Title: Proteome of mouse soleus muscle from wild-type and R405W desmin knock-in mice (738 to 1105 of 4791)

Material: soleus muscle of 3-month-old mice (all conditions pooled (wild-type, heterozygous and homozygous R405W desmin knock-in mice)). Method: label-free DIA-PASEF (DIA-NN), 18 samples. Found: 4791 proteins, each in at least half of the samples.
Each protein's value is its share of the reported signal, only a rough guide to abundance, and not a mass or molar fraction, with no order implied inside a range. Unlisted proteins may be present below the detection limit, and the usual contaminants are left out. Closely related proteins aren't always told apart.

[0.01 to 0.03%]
- Aamdc Mth938 domain-containing protein
- Aars1 Alanine--tRNA ligase, cytoplasmic
- Abhd11 sn-1-specific diacylglycerol lipase ABHD11
- Ablim2 Actin-binding LIM protein 2
- Acad8 Isobutyryl-CoA dehydrogenase, mitochondrial
- Acad9 Complex I assembly factor ACAD9, mitochondrial
- Acadsb Short/branched chain specific acyl-CoA dehydrogenase, mitochondrial
- Acot9/Acot10 Acyl-coenzyme A thioesterase 9, mitochondrial
- Actn1 Alpha-actinin-1
- Actr3 Actin-related protein 3
- Adrm1 Proteasomal ubiquitin receptor ADRM1
- Afg3l2 Mitochondrial inner membrane m-AAA protease component AFG3L2
- Ago1/Ago3/Ago2 Protein argonaute-1
- Ahsa1 Activator of 90 kDa heat shock protein ATPase homolog 1
- Ak2 Adenylate kinase 2, mitochondrial
- Akr1a1 Aldo-keto reductase family 1 member A1
- Alad Delta-aminolevulinic acid dehydratase
- Aldh7a1 Alpha-aminoadipic semialdehyde dehydrogenase
- Alyref THO complex subunit 4
- Amacr Alpha-methylacyl-CoA racemase
- Ank3 Ankyrin-3
- Ankrd13a Ankyrin repeat domain-containing protein 13A
- Aoc3 Amine oxidase [copper-containing] 3
- Apip Methylthioribulose-1-phosphate dehydratase
- Aqp1 Aquaporin-1
- Arl3 ADP-ribosylation factor-like protein 3
- Arpc2 Actin-related protein 2/3 complex subunit 2
- Arpc4 Actin-related protein 2/3 complex subunit 4
- Arpc5l Actin-related protein 2/3 complex subunit 5-like protein
- Arpp19 cAMP-regulated phosphoprotein 19
- Art3 Ecto-ADP-ribosyltransferase 3
- Asb2 Ankyrin repeat and SOCS box protein 2
- Asrgl1 Isoaspartyl peptidase/L-asparaginase
- Atad1 Outer mitochondrial transmembrane helix translocase
- Atad3a ATPase family AAA domain-containing protein 3A
- Atl2 Atlastin-2
- Banf1 Barrier-to-autointegration factor
- Bcam Basal cell adhesion molecule
- Bcap31 B-cell receptor-associated protein 31
- Bckdha 2-oxoisovalerate dehydrogenase subunit alpha, mitochondrial
- Bckdk Branched-chain alpha-ketoacid dehydrogenase kinase
- Bcl2l13 Bcl-2-like protein 13
- Blvra Biliverdin reductase A
- Blvrb Flavin reductase (NADPH)
- Btf3l4 Transcription factor BTF3 homolog 4
- Bzw2 eIF5-mimic protein 1
- Camk2a Calcium/calmodulin-dependent protein kinase type II subunit alpha
- Capn1 Calpain-1 catalytic subunit
- Capn3 Calpain-3
- Capns2/Capns1 Calpain small subunit 2
- Capza1 F-actin-capping protein subunit alpha-1
- Carnmt1 Carnosine N-methyltransferase
- Ccdc47 PAT complex subunit CCDC47
- Cct3 T-complex protein 1 subunit gamma
- Cct5 T-complex protein 1 subunit epsilon
- Cct6a T-complex protein 1 subunit zeta
- Cct7 T-complex protein 1 subunit eta
- Cenpv Centromere protein V
- Cep104 Centrosomal protein of 104 kDa
- Ciapin1 Anamorsin
- Cilp2 Cartilage intermediate layer protein 2
- Cirbp Cold-inducible RNA-binding protein
- Cisd2 CDGSH iron-sulfur domain-containing protein 2
- Cisd3 CDGSH iron-sulfur domain-containing protein 3, mitochondrial
- Clip1 CAP-Gly domain-containing linker protein 1
- Clu Clusterin
- Cndp2 Cytosolic non-specific dipeptidase
- Cnrip1 CB1 cannabinoid receptor-interacting protein 1
- Col12a1 Collagen alpha-1(XII) chain
- Col6a6 Collagen alpha-6(VI) chain
- Cops2 COP9 signalosome complex subunit 2
- Cops3 COP9 signalosome complex subunit 3
- Cops5 COP9 signalosome complex subunit 5
- Cops6 COP9 signalosome complex subunit 6
- Coq6 Ubiquinone biosynthesis monooxygenase COQ6, mitochondrial
- Coro6 Coronin-6
- Cpa3 Mast cell carboxypeptidase A
- Cryz Quinone oxidoreductase
- Cse1l Exportin-2
- Csnk2a1 Casein kinase II subunit alpha
- Ctbp2/Ctbp1 C-terminal-binding protein 2
- Cttn Src substrate cortactin
- Czib CXXC motif containing zinc binding protein
- Dctn2 Dynactin subunit 2
- Ddx1 ATP-dependent RNA helicase DDX1
- Ddx5 Probable ATP-dependent RNA helicase DDX5
- Ddx6 Probable ATP-dependent RNA helicase DDX6
- Dglucy D-glutamate cyclase, mitochondrial
- Diaph1 Protein diaphanous homolog 1
- Dnajc25 DnaJ homolog subfamily C member 25
- Dpt Dermatopontin
- Dpysl3 Dihydropyrimidinase-related protein 3
- Drg2 Developmentally-regulated GTP-binding protein 2
- Dsp Desmoplakin
- Dync1i2 Cytoplasmic dynein 1 intermediate chain 2
- Dync1li1 Cytoplasmic dynein 1 light intermediate chain 1
- Dysf Dysferlin
- Eef1b Elongation factor 1-beta
- Eif2s1 Eukaryotic translation initiation factor 2 subunit 1
- Eif2s2 Eukaryotic translation initiation factor 2 subunit 2
- Eif3b Eukaryotic translation initiation factor 3 subunit B
- Eif3c Eukaryotic translation initiation factor 3 subunit C
- Eif3d Eukaryotic translation initiation factor 3 subunit D
- Eif3e Eukaryotic translation initiation factor 3 subunit E
- Eif3g Eukaryotic translation initiation factor 3 subunit G
- Eif4b Eukaryotic translation initiation factor 4B
- Eif4e Eukaryotic translation initiation factor 4E
- Eif4g1 Eukaryotic translation initiation factor 4 gamma 1
- Eif4h Eukaryotic translation initiation factor 4H
- Eif5 Eukaryotic translation initiation factor 5
- Eif6 Eukaryotic translation initiation factor 6
- Eloc Elongin-C
- Eno2 Gamma-enolase
- Ephx1 Epoxide hydrolase 1
- Ethe1 Persulfide dioxygenase ETHE1, mitochondrial
- Faf1 FAS-associated factor 1
- Farsb Phenylalanine--tRNA ligase beta subunit
- Fbln5 Fibulin-5
- Fbn1 Fibrillin-1
- Fech Ferrochelatase, mitochondrial
- Fga Fibrinogen alpha chain
- Fgg Fibrinogen gamma chain
- Fkbp1a Peptidyl-prolyl cis-trans isomerase FKBP1A
- Fxr1 RNA-binding protein FXR1
- Fyco1 FYVE and coiled-coil domain-containing protein 1
- G3bp1 Ras GTPase-activating protein-binding protein 1
- Gadd45gip1 Large ribosomal subunit protein mL64
- Gars1 Glycine--tRNA ligase
- Gc Vitamin D-binding protein
- Gdi1 Rab GDP dissociation inhibitor alpha
- Gnai2 Guanine nucleotide-binding protein G(i) subunit alpha-2
- Gnas Guanine nucleotide-binding protein G(s) subunit alpha isoforms XLas
- Gorasp2 Golgi reassembly-stacking protein 2
- Gpd1l Glycerol-3-phosphate dehydrogenase 1-like protein
- Gpx1 Glutathione peroxidase 1
- Gpx4 Phospholipid hydroperoxide glutathione peroxidase GPX4
- Grhpr Glyoxylate reductase/hydroxypyruvate reductase
- Gsr Glutathione reductase, mitochondrial
- Gstz1 Maleylacetoacetate isomerase
- H3-3a/H3c1/H3c2/… Histone H3.3
- Hars1/Hars2 Histidine--tRNA ligase, cytoplasmic
- Hdgf Hepatoma-derived growth factor
- Hmgn2 Non-histone chromosomal protein HMG-17
- Hnrnpab Heterogeneous nuclear ribonucleoprotein A/B
- Hnrnpdl Heterogeneous nuclear ribonucleoprotein D-like
- Hnrnpf Heterogeneous nuclear ribonucleoprotein F
- Hnrnph1 Heterogeneous nuclear ribonucleoprotein H
- Hnrnpl Heterogeneous nuclear ribonucleoprotein L
- Hnrnpm Heterogeneous nuclear ribonucleoprotein M
- Hp Haptoglobin
- Hsd17b4 Peroxisomal multifunctional enzyme type 2
- Hsd17b8 (3R)-3-hydroxyacyl-CoA dehydrogenase
- Hspa2 Heat shock-related 70 kDa protein 2
- Ide Insulin-degrading enzyme
- Impa1 Inositol monophosphatase 1
- Inpp1 Inositol polyphosphate 1-phosphatase
- Ipo5 Importin-5
- Jup Junction plakoglobin
- Kera Keratocan
- Kng1 Kininogen-1
- Kyat1 Kynurenine--oxoglutarate transaminase 1
- Lactb2 Endoribonuclease LACTB2
- Lasp1 LIM and SH3 domain protein 1
- Lbr Delta(14)-sterol reductase LBR
- Lmnb2 Lamin-B2
- Lnpk Endoplasmic reticulum junction formation protein lunapark
- Lrch3 DISP complex protein LRCH3
- Lrrc59 Leucine-rich repeat-containing protein 59
- Lsm4 U6 snRNA-associated Sm-like protein LSm4
- Lta4h Leukotriene A-4 hydrolase
- Macroh2a1 Core histone macro-H2A.1
- Mapk14 Mitogen-activated protein kinase 14
- Mavs Mitochondrial antiviral-signaling protein
- Mccc2 Methylcrotonoyl-CoA carboxylase beta chain, mitochondrial
- Mcu Calcium uniporter protein, mitochondrial
- Me1 NADP-dependent malic enzyme
- Memo1 Protein MEMO1
- Mgst3 Glutathione S-transferase 3, mitochondrial
- Mmab Corrinoid adenosyltransferase MMAB
- Mpc2 Mitochondrial pyruvate carrier 2
- Mpst 3-mercaptopyruvate sulfurtransferase
- Mri1 Methylthioribose-1-phosphate isomerase
- Mtch2 Mitochondrial carrier homolog 2
- Mtfp1 Mitochondrial fission process protein 1
- Mtm1 Myotubularin
- Mtnd1 NADH-ubiquinone oxidoreductase chain 1
- Mtnd5 NADH-ubiquinone oxidoreductase chain 5
- Mtx1 Metaxin-1
- Mvp Major vault protein
- Myh11 Myosin-11
- Myh14 Myosin-14
- Myl6 Myosin light polypeptide 6
- Myo18a Unconventional myosin-XVIIIa
- Myoz3 Myozenin-3
- Nae1 NEDD8-activating enzyme E1 regulatory subunit
- Nars1 Asparagine--tRNA ligase, cytoplasmic
- Naxd ATP-dependent (S)-NAD(P)H-hydrate dehydratase
- Naxe NAD(P)H-hydrate epimerase
- Nceh1 Neutral cholesterol ester hydrolase 1
- Ndufb1 NADH dehydrogenase [ubiquinone] 1 beta subcomplex subunit 1
- Ndufs6 NADH dehydrogenase [ubiquinone] iron-sulfur protein 6, mitochondrial
- Nedd4 E3 ubiquitin-protein ligase NEDD4
- Nefl Neurofilament light polypeptide
- Nefm Neurofilament medium polypeptide
- Nes Nestin
- Nit2 Omega-amidase NIT2
- Nudc Nuclear migration protein nudC
- Ociad1 OCIA domain-containing protein 1
- Opa1 Dynamin-like GTPase OPA1, mitochondrial
- Otub1 Ubiquitin thioesterase OTUB1
- Otulin Ubiquitin thioesterase otulin
- Pa2g4 Proliferation-associated protein 2G4
- Pafah1b1 Platelet-activating factor acetylhydrolase IB subunit beta
- Pafah1b2 Platelet-activating factor acetylhydrolase IB subunit alpha2
- Paox Peroxisomal N(1)-acetyl-spermine/spermidine oxidase
- Paxbp1 PAX3- and PAX7-binding protein 1
- Pc Pyruvate carboxylase, mitochondrial
- Pcbp1 Poly(rC)-binding protein 1
- Pcbp2 Poly(rC)-binding protein 2
- Pcmt1 Protein-L-isoaspartate(D-aspartate) O-methyltransferase
- Pdcd6ip Programmed cell death 6-interacting protein
- Pde8a High affinity cAMP-specific and IBMX-insensitive 3',5'-cyclic phosphodiesterase 8A
- Pdia6 Protein disulfide-isomerase A6
- Pdlim7 PDZ and LIM domain protein 7
- Pdpr Pyruvate dehydrogenase phosphatase regulatory subunit, mitochondrial
- Pdxk Pyridoxal kinase
- Perm1 PGC-1 and ERR-induced regulator in muscle protein 1
- Pgd 6-phosphogluconate dehydrogenase, decarboxylating
- Phkb Phosphorylase b kinase regulatory subunit beta
- Picalm Phosphatidylinositol-binding clathrin assembly protein
- Pitpna Phosphatidylinositol transfer protein alpha isoform
- Plaa Phospholipase A-2-activating protein
- Plin3 Perilipin-3
- Pmpcb Mitochondrial-processing peptidase subunit beta
- Postn Periostin
- Ppa2 Inorganic pyrophosphatase 2, mitochondrial
- Ppib Peptidyl-prolyl cis-trans isomerase B
- Ppif Peptidyl-prolyl cis-trans isomerase F, mitochondrial
- Ppp1r3a Protein phosphatase 1 regulatory subunit 3A
- Ppp1r7 Protein phosphatase 1 regulatory subunit 7
- Ppp2r2a Serine/threonine-protein phosphatase 2A 55 kDa regulatory subunit B alpha isoform
- Ppp5c Serine/threonine-protein phosphatase 5
- Prep Prolyl endopeptidase
- Prkar2a cAMP-dependent protein kinase type II-alpha regulatory subunit
- Prmt1 Protein arginine N-methyltransferase 1
- Prx Periaxin
- Prxl2b Prostamide/prostaglandin F synthase
- Psma3 Proteasome subunit alpha type-3
- Psma5 Proteasome subunit alpha type-5
- Psmb2 Proteasome subunit beta type-2
- Psmc4 26S proteasome regulatory subunit 6B
- Psmd1 26S proteasome non-ATPase regulatory subunit 1
- Psmd3 26S proteasome non-ATPase regulatory subunit 3
- Psmd6 26S proteasome non-ATPase regulatory subunit 6
- Psmd7 26S proteasome non-ATPase regulatory subunit 7
- Psmd8 26S proteasome non-ATPase regulatory subunit 8
- Ptcd3 Small ribosomal subunit protein mS39
- Ptges2 Prostaglandin E synthase 2
- Ptgr2 Prostaglandin reductase 2
- Ptpn11 Tyrosine-protein phosphatase non-receptor type 11
- Q8VE95 UPF0598 protein C8orf82 homolog
- Rab14 Ras-related protein Rab-14
- Rab1b Ras-related protein Rab-1B
- Rab21 Ras-related protein Rab-21
- Rab5c Ras-related protein Rab-5C
- Rab6a Ras-related protein Rab-6A
- Rab7a Ras-related protein Rab-7a
- Ralb/Rala Ras-related protein Ral-B
- Rap1a/Rap1b Ras-related protein Rap-1A
- Rars1 Arginine--tRNA ligase, cytoplasmic
- Rheb GTP-binding protein Rheb
- Rhoa/Rhoc/Rhob Transforming protein RhoA
- Rmdn1 Regulator of microtubule dynamics protein 1
- Rnh1 Ribonuclease inhibitor
- Rpl10/Rpl10l Large ribosomal subunit protein uL16
- Rpl13a Large ribosomal subunit protein uL13
- Rpl21 Large ribosomal subunit protein eL21
- Rpl22 Large ribosomal subunit protein eL22
- Rpl24 Large ribosomal subunit protein eL24
- Rpl27 Large ribosomal subunit protein eL27
- Rpl29 Large ribosomal subunit protein eL29
- Rpl3 Large ribosomal subunit protein uL3
- Rpl32 Large ribosomal subunit protein eL32
- Rpl35 Large ribosomal subunit protein uL29
- Rpl36 Large ribosomal subunit protein eL36
- Rpl38 Large ribosomal subunit protein eL38
- Rpl5 Large ribosomal subunit protein uL18
- Rpl6 Large ribosomal subunit protein eL6
- Rpl8 Large ribosomal subunit protein uL2
- Rps10 Small ribosomal subunit protein eS10
- Rps17 Small ribosomal subunit protein eS17
- Rps21 Small ribosomal subunit protein eS21
- Rps23 Small ribosomal subunit protein uS12
- Rps24 Small ribosomal subunit protein eS24
- Rps6 Small ribosomal subunit protein eS6
- Rps6ka3 Ribosomal protein S6 kinase alpha-3
- Rps8 Small ribosomal subunit protein eS8
- Rsu1 Ras suppressor protein 1
- Rtcb RNA-splicing ligase RtcB homolog
- Rtn4ip1 NAD(P)H oxidoreductase RTN4IP1, mitochondrial
- S100a4 Protein S100-A4
- S100a6 Protein S100-A6
- Sccpdh Saccharopine dehydrogenase-like oxidoreductase
- Sdhd Succinate dehydrogenase [ubiquinone] cytochrome b small subunit, mitochondrial
- Sepsecs O-phosphoseryl-tRNA(Sec) selenium transferase
- Serpina3n Serine protease inhibitor A3N
- Serpinb1a Leukocyte elastase inhibitor A
- Serpinc1 Antithrombin-III
- Serpinf2 Alpha-2-antiplasmin
- Sgcd Delta-sarcoglycan
- Sh3glb1 Endophilin-B1
- Sirt5 NAD-dependent protein deacylase sirtuin-5, mitochondrial
- Slc16a1 Monocarboxylate transporter 1
- Slirp SRA stem-loop-interacting RNA-binding protein, mitochondrial
- Sms Spermine synthase
- Smtn Smoothelin
- Smtnl2 Smoothelin-like protein 2
- Snrpg Small nuclear ribonucleoprotein G
- Speg Striated muscle-specific serine/threonine-protein kinase
- Spr Sepiapterin reductase
- Srsf1 Serine/arginine-rich splicing factor 1
- Ssb Lupus La protein homolog
- Sspn Sarcospan
- Stoml2 Stomatin-like protein 2, mitochondrial
- Strap Serine-threonine kinase receptor-associated protein
- Supv3l1 ATP-dependent RNA helicase SUPV3L1, mitochondrial
- Sync Syncoilin
- Tagln Transgelin
- Tagln2 Transgelin-2
- Tcp1 T-complex protein 1 subunit alpha
- Tecr Very-long-chain enoyl-CoA reductase
- Tgfbi Transforming growth factor-beta-induced protein ig-h3
- Thop1 Thimet oligopeptidase
- Timm23 Mitochondrial import inner membrane translocase subunit Tim23
- Tiprl TIP41-like protein
- Tkt Transketolase
- Tln2 Talin-2
- Tmed4 Transmembrane emp24 domain-containing protein 4
- Tmem65 Transmembrane protein 65
- Tom1 Target of Myb1 membrane trafficking protein
- Tpp2 Tripeptidyl-peptidase 2
- Tpr Nucleoprotein TPR
- Trak1 Trafficking kinesin-binding protein 1
- Trip10 Cdc42-interacting protein 4
- Trnt1 CCA tRNA nucleotidyltransferase 1, mitochondrial
- Tst Thiosulfate sulfurtransferase
- Txlnb Beta-taxilin
- Ube2k Ubiquitin-conjugating enzyme E2 K
- Ube2o (E3-independent) E2 ubiquitin-conjugating enzyme UBE2O
- Ubxn1 UBX domain-containing protein 1
- Ufd1 Ubiquitin recognition factor in ER-associated degradation protein 1
- Ufm1 Ubiquitin-fold modifier 1
- Unc45b Protein unc-45 homolog B
- Uso1 General vesicular transport factor p115
- Usp47 Ubiquitin carboxyl-terminal hydrolase 47
- Vars1 Valine--tRNA ligase
- Vat1 Synaptic vesicle membrane protein VAT-1 homolog
- Vps18 Vacuolar protein sorting-associated protein 18 homolog
- Vps28 Vacuolar protein sorting-associated protein 28 homolog
- Vps29 Vacuolar protein sorting-associated protein 29
- Vps35 Vacuolar protein sorting-associated protein 35
- Vwa5a von Willebrand factor A domain-containing protein 5A
- Vwa8 von Willebrand factor A domain-containing protein 8
- Wars1 Tryptophan--tRNA ligase, cytoplasmic
- Wfs1 Wolframin
- Xdh Xanthine dehydrogenase/oxidase
- Xpnpep1 Xaa-Pro aminopeptidase 1
- Ywhaq 14-3-3 protein theta